Uncharacterized protein (LOC100344979), Oryctolagus cuniculus

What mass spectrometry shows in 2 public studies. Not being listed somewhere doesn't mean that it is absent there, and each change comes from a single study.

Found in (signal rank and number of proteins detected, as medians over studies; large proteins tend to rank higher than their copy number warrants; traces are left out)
  heart left ventricle  no. 950 of 4300 (1 study)

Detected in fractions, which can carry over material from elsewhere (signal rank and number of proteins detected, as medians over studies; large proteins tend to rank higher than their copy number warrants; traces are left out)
  blood serum, depleted of abundant proteins (Oryctolagus cuniculus with Schistosoma japonicum)  no. 35 of 280 (1 study)
  blood serum, depleted of abundant proteins  no. 38 of 310 (1 study)